## LOC100788988 – Peptidase C1A papain C-terminal domain-containing protein in Glycine max

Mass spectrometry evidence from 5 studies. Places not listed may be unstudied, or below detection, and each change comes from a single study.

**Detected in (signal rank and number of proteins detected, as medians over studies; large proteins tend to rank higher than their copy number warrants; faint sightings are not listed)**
leaf — no. 550 of 4500 (2 studies, 310 to 800)
radicle — no. 640 of 3100 (1 study)
root — no. 1100 of 5500 (1 study)
seed — no. 2200 of 3500 (1 study)